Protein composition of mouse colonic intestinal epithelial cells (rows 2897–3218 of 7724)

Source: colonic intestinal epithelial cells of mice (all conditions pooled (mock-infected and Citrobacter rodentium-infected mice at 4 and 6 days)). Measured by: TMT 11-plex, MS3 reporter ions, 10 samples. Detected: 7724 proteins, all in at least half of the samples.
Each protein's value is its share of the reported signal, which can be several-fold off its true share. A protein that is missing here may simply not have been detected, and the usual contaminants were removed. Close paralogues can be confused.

Srsf10 [Q9R0U0]: 89 ppm; S100a11 [P50543]: 89 ppm; Dnajc16 [Q80TN4]: 89 ppm; Ndrg3 [Q9QYF9]: 89 ppm; Numb [Q9QZS3]: 89 ppm; Mug1 [P28665]: 89 ppm; Fhl2 [O70433]: 89 ppm; Rcc1l [Q9CYF5]: 88 ppm; Slc7a1 [Q09143]: 88 ppm; Dcaf1 [Q80TR8]: 88 ppm; Pex5 [O09012]: 88 ppm; Ndufa3 [Q9CQ91]: 88 ppm; Acat2 [Q8CAY6]: 88 ppm; Erg28 [Q9ERY9]: 88 ppm; Cracd [Q5PR69]: 88 ppm; Anks4b [Q8K3X6]: 88 ppm; Cib1 [Q9Z0F4]: 88 ppm; Drg2 [Q9QXB9]: 88 ppm; Srsf6 [Q3TWW8]: 88 ppm; Crkl [P47941]: 88 ppm; Arf6 [P62331]: 88 ppm; Nt5dc1 [Q8C5P5]: 88 ppm; Nipsnap3b [Q9CQE1]: 88 ppm; Glce [Q9EPS3]: 88 ppm.
Limd1 [Q9QXD8]: 88 ppm; Inpp1 [P49442]: 88 ppm; Oxa1l [Q8BGA9]: 88 ppm; Myef2 [Q8C854]: 88 ppm; Mcat [Q8R3F5]: 88 ppm; Mrpl53 [Q9D1H8]: 88 ppm; Rdx [P26043]: 88 ppm; Purb [O35295]: 88 ppm; Gns [Q8BFR4]: 88 ppm; Slc2a1 [P17809]: 87 ppm; Osbpl2 [Q8BX94]: 87 ppm; Ccn3 [Q64299]: 87 ppm; Rab19 [P35294]: 87 ppm; Aspscr1 [Q8VBT9]: 87 ppm; Iap [P03975]: 87 ppm; Dtymk [P97930]: 87 ppm; Arf5 [P84084]: 87 ppm; Optn [Q8K3K8]: 87 ppm; Nup58 [Q8R332]: 87 ppm; Atg2a [Q6P4T0]: 87 ppm; Spast [Q9QYY8]: 87 ppm; Slc37a1 [Q8R070]: 87 ppm; Fundc2 [Q9D6K8]: 87 ppm; Ptgr3 [Q8BGC4]: 87 ppm.
Cemip2 [Q5FWI3]: 87 ppm; Mcmbp [Q8R3C0]: 87 ppm; Dcaf8 [Q8N7N5]: 87 ppm; Psmb5 [O55234]: 87 ppm; Pdp1 [Q3UV70]: 87 ppm; Arhgef38 [Q80VK6]: 87 ppm; Stx18 [Q8VDS8]: 87 ppm; Fam3a [Q9D8T0]: 87 ppm; Man2b1 [O09159]: 87 ppm; Strip1 [Q8C079]: 87 ppm; Nktr [P30415]: 87 ppm; Efnb1 [P52795]: 87 ppm; Fam98a [Q3TJZ6]: 87 ppm; Nol8 [Q3UHX0]: 87 ppm; Exog [Q8C163]: 87 ppm; Sqle [P52019]: 86 ppm; Hat1 [Q8BY71]: 86 ppm; Pcbp2 [Q61990]: 86 ppm; Atg7 [Q9D906]: 86 ppm; Mpo [P11247]: 86 ppm; Phlpp2 [Q8BXA7]: 86 ppm; Ubl4a [P21126]: 86 ppm; Ppp4c [P97470]: 86 ppm; Mark3 [Q03141]: 86 ppm.
Csrp2 [P97314]: 86 ppm; Ksr1 [Q61097]: 86 ppm; Sec61b [Q9CQS8]: 86 ppm; Akr1c18 [Q8K023]: 86 ppm; Magi1 [Q6RHR9]: 86 ppm; Rbm34 [Q8C5L7]: 86 ppm; Spryd4 [Q91WK1]: 86 ppm; Thyn1 [Q91YJ3]: 86 ppm; Ahcyl2 [Q68FL4]: 86 ppm; Sorbs2 [Q3UTJ2]: 86 ppm; Smc6 [Q924W5]: 86 ppm; Retnlb [Q99P86]: 86 ppm; Eefsec [Q9JHW4]: 86 ppm; Hspa14 [Q99M31]: 86 ppm; Fam20b [Q8VCS3]: 86 ppm; Stk25 [Q9Z2W1]: 85 ppm; Trmu [Q9DAT5]: 85 ppm; Adsl [P54822]: 85 ppm; Snap29 [Q9ERB0]: 85 ppm; Phf2 [Q9WTU0]: 85 ppm; Clca3a1 [Q9QX15]: 85 ppm; Ccdc12 [Q8R344]: 85 ppm; Strn3 [Q9ERG2]: 85 ppm; Fis1 [Q9CQ92]: 85 ppm.
Rpl22l1 [Q9D7S7]: 85 ppm; Tbc1d23 [Q8K0F1]: 85 ppm; Ezh2 [Q61188]: 85 ppm; Prkra [Q9WTX2]: 85 ppm; Anapc2 [Q8BZQ7]: 85 ppm; Mrps5 [Q99N87]: 85 ppm; Rps27 [Q6ZWU9]: 85 ppm; Ints10 [Q8K2A7]: 85 ppm; Tmem87b [Q8BKU8]: 85 ppm; Hint3 [Q9CPS6]: 85 ppm; Nfrkb [Q6PIJ4]: 85 ppm; Map3k20 [Q9ESL4]: 85 ppm; Galm [Q8K157]: 85 ppm; Gnas [Q6R0H7]: 85 ppm; Tap2 [P36371]: 85 ppm; Slc25a22 [Q9D6M3]: 85 ppm; Gsta4 [P24472]: 85 ppm; Trim14 [Q8BVW3]: 85 ppm; Mrpl9 [Q99N94]: 85 ppm; Wdr12 [Q9JJA4]: 84 ppm; Pla2g4c [Q64GA5]: 84 ppm; Elp3 [Q9CZX0]: 84 ppm; Txnrd2 [Q9JLT4]: 84 ppm; RtcA [Q9D7H3]: 84 ppm.
Tsr1 [Q5SWD9]: 84 ppm; Pglyrp1 [O88593]: 84 ppm; Mtmr1 [Q9Z2C4]: 84 ppm; Rint1 [Q8BZ36]: 84 ppm; Dhrs7b [Q99J47]: 84 ppm; Palld [Q9ET54]: 84 ppm; Tyw1 [Q8BJM7]: 84 ppm; Bzw2 [Q2L4X1]: 84 ppm; Btf3l4 [Q9CQH7]: 84 ppm; Gnai3 [Q9DC51]: 84 ppm; Nop9 [Q8BMC4]: 84 ppm; Exoc8 [Q6PGF7]: 84 ppm; Bag1 [Q60739]: 84 ppm; Arfip2 [Q8K221]: 84 ppm; Wnk1 [P83741]: 84 ppm; Thumpd3 [P97770]: 84 ppm; Psmb3 [Q9R1P1]: 84 ppm; Sdhaf2 [Q8C6I2]: 84 ppm; Otud7b [B2RUR8]: 84 ppm; Sdcbp [O08992]: 84 ppm; Ercc2 [O08811]: 84 ppm; Ak4 [Q9WUR9]: 84 ppm; Hmgn2 [P09602]: 83 ppm; Gga1 [Q8R0H9]: 83 ppm.
Dnajc5 [P60904]: 83 ppm; Tom1l2 [Q5SRX1]: 83 ppm; Ano6 [Q6P9J9]: 83 ppm; Mix23 [Q8R3Q6]: 83 ppm; Pdss2 [Q33DR3]: 83 ppm; Rbm5 [Q91YE7]: 83 ppm; Pwp2 [Q8BU03]: 83 ppm; Coq9 [Q8K1Z0]: 83 ppm; Uhrf2 [Q7TMI3]: 83 ppm; Hdac2 [P70288]: 83 ppm; Ppp2r5e [Q61151]: 83 ppm; Ptrh2 [Q8R2Y8]: 83 ppm; Itpa [Q9D892]: 83 ppm; Psmb1 [O09061]: 83 ppm; Gpcpd1 [Q8C0L9]: 83 ppm; Pex1 [Q5BL07]: 83 ppm; Rbm19 [Q8R3C6]: 83 ppm; Zc3h14 [Q8BJ05]: 83 ppm; Tppp3 [Q9CRB6]: 83 ppm; Ppp2r2a [Q6P1F6]: 83 ppm; Pelp1 [Q9DBD5]: 83 ppm; Gnpnat1 [Q9JK38]: 83 ppm; Maco1 [Q7TQE6]: 83 ppm; Fmnl1 [Q9JL26]: 83 ppm.
Plch1 [Q4KWH5]: 83 ppm; Ywhag [P61982]: 83 ppm; A1cf [Q5YD48]: 83 ppm; Smad4 [P97471]: 83 ppm; Usp36 [B1AQJ2]: 83 ppm; Hnf4a [P49698]: 82 ppm; Fxr2 [Q9WVR4]: 82 ppm; Naa16 [Q9DBB4]: 82 ppm; Crebbp [P45481]: 82 ppm; Epha2 [Q03145]: 82 ppm; Ppp1r8 [Q8R3G1]: 82 ppm; Irak4 [Q8R4K2]: 82 ppm; Trak1 [Q6PD31]: 82 ppm; Ngef [Q8CHT1]: 82 ppm; Pura [P42669]: 82 ppm; Stx12 [Q9ER00]: 82 ppm; Srbd1 [Q497V5]: 82 ppm; Sh3bp1 [P55194]: 82 ppm; Ublcp1 [Q8BGR9]: 82 ppm; Hltf [Q6PCN7]: 82 ppm; Armh3 [Q6PD19]: 82 ppm; Mrpl40 [Q9Z2Q5]: 82 ppm; Lrrk2 [Q5S006]: 82 ppm; Dnmt3a [O88508]: 82 ppm.
Cbl [P22682]: 82 ppm; Wdr46 [Q9Z0H1]: 82 ppm; Stim2 [P83093]: 82 ppm; Sh3glb1 [Q9JK48]: 82 ppm; Dpysl3 [Q62188]: 82 ppm; Utp18 [Q5SSI6]: 81 ppm; Mier1 [Q5UAK0]: 81 ppm; Pdlim3 [O70209]: 81 ppm; Usp25 [P57080]: 81 ppm; Usp16 [Q99LG0]: 81 ppm; Nsd3 [Q6P2L6]: 81 ppm; Map3k4 [O08648]: 81 ppm; Ifit1 [Q64282]: 81 ppm; Ipo4 [Q8VI75]: 81 ppm; Zdhhc5 [Q8VDZ4]: 81 ppm; Tubb4b [P68372]: 81 ppm; Csnk2a2 [O54833]: 81 ppm; Arhgef2 [Q60875]: 81 ppm; Apoh [Q01339]: 81 ppm; Zranb2 [Q9R020]: 81 ppm; Arhgef12 [Q8R4H2]: 81 ppm; Coq8a [Q60936]: 81 ppm; Ppp1r14d [Q7TT52]: 81 ppm; Rab13 [Q9DD03]: 81 ppm.
Prkar1a [Q9DBC7]: 81 ppm; Znf512 [Q69Z99]: 81 ppm; Casp3 [P70677]: 81 ppm; Tbcel [Q8C5W3]: 81 ppm; Arap2 [Q8BZ05]: 81 ppm; Clptm1l [Q8BXA5]: 81 ppm; Prpf38a [Q4FK66]: 81 ppm; Tapbpl [Q8VD31]: 81 ppm; Gadd45gip1 [Q9CR59]: 81 ppm; Rcl1 [Q9JJT0]: 81 ppm; Rfc4 [Q99J62]: 81 ppm; Rdh10 [Q8VCH7]: 81 ppm; Uqcc1 [Q9CWU6]: 81 ppm; Nmt2 [O70311]: 81 ppm; Fkbp2 [P45878]: 81 ppm; Gcnt1 [Q09324]: 81 ppm; Eloc [P83940]: 80 ppm; Tbc1d1 [Q60949]: 80 ppm; Pgm5 [Q8BZF8]: 80 ppm; Iah1 [Q9DB29]: 80 ppm; Htatip2 [Q9Z2G9]: 80 ppm; Ndufaf5 [A2APY7]: 80 ppm; Gmppb [Q8BTZ7]: 80 ppm; Lamp1 [P11438]: 80 ppm.
Sf3a2 [Q62203]: 80 ppm; Mrps11 [Q9DCA2]: 80 ppm; Cops6 [O88545]: 80 ppm; Pycr1 [Q922W5]: 80 ppm; Dip2a [Q8BWT5]: 80 ppm; Wiz [O88286]: 80 ppm; Cops7b [Q8BV13]: 80 ppm; Slc39a7 [Q31125]: 80 ppm; Gaa [P70699]: 80 ppm; Mri1 [Q9CQT1]: 80 ppm; Mapk9 [Q9WTU6]: 80 ppm; Ubp1 [Q811S7]: 80 ppm; Gan [Q8CA72]: 80 ppm; Chmp1a [Q921W0]: 80 ppm; Smap2 [Q7TN29]: 80 ppm; Hmga2 [P52927]: 80 ppm; Eif3f [Q9DCH4]: 80 ppm; Ddx52 [Q8K301]: 80 ppm; Klhdc4 [Q921I2]: 80 ppm; Prmt9 [Q3U3W5]: 80 ppm; Pgrmc2 [Q80UU9]: 80 ppm; Kiaa0319l [Q8K135]: 80 ppm; Ciao1 [Q99KN2]: 80 ppm; Lgals1 [P16045]: 80 ppm.
Cryl1 [Q99KP3]: 80 ppm; Mien1 [Q9CQ86]: 80 ppm; Mpc2 [Q9D023]: 79 ppm; Mrs2 [Q5NCE8]: 79 ppm; Stub1 [Q9WUD1]: 79 ppm; Vbp1 [P61759]: 79 ppm; Znf800 [Q0VEE6]: 79 ppm; Polr3b [P59470]: 79 ppm; Kif11 [Q6P9P6]: 79 ppm; Arhgap27 [A2AB59]: 79 ppm; Mrps25 [Q9D125]: 79 ppm; Vps54 [Q5SPW0]: 79 ppm; Mphosph10 [Q810V0]: 79 ppm; Scly [Q9JLI6]: 79 ppm; Ppp6c [Q9CQR6]: 79 ppm; Cpq [Q9WVJ3]: 79 ppm; Fam76b [Q80XP8]: 79 ppm; Wwox [Q91WL8]: 79 ppm; Pycr3 [Q9DCC4]: 79 ppm; Hook3 [Q8BUK6]: 79 ppm; Gbe1 [Q9D6Y9]: 79 ppm; Ube2k [P61087]: 79 ppm; Sco1 [Q5SUC9]: 79 ppm; Ercc3 [P49135]: 79 ppm.
Rhot1 [Q8BG51]: 79 ppm; Ep400 [Q8CHI8]: 79 ppm; Nek9 [Q8K1R7]: 79 ppm; Abhd11 [Q8K4F5]: 79 ppm; Aim2 [Q91VJ1]: 79 ppm; Upp1 [P52624]: 79 ppm; Mrpl4 [Q9DCU6]: 79 ppm; Dennd2d [Q91VV4]: 79 ppm; Slu7 [Q8BHJ9]: 79 ppm; Mtmr3 [Q8K296]: 79 ppm; Rab27a [Q9ERI2]: 79 ppm; Nudt2 [P56380]: 79 ppm; Nat2 [P50295]: 79 ppm; Rab33b [O35963]: 79 ppm; Wdr5 [P61965]: 79 ppm; Taf1 [Q80UV9]: 79 ppm; Gpld1 [O70362]: 79 ppm; Txnl4a [P83877]: 79 ppm; Glod5 [Q9D8I3]: 78 ppm; Tmx1 [Q8VBT0]: 78 ppm; Gnl3l [Q6PGG6]: 78 ppm; Tpx2 [A2APB8]: 78 ppm; Ppme1 [Q8BVQ5]: 78 ppm; Aldh16a1 [Q571I9]: 78 ppm.
Mars2 [Q499X9]: 78 ppm; Lpin3 [Q99PI4]: 78 ppm; Tgoln1 [Q62313]: 78 ppm; Cnot10 [Q8BH15]: 78 ppm; Rras2 [P62071]: 78 ppm; Neu1 [O35657]: 78 ppm; Tbc1d4 [Q8BYJ6]: 78 ppm; Grhl2 [Q8K5C0]: 78 ppm; Pdzd11 [Q9CZG9]: 78 ppm; Hagh [Q99KB8]: 78 ppm.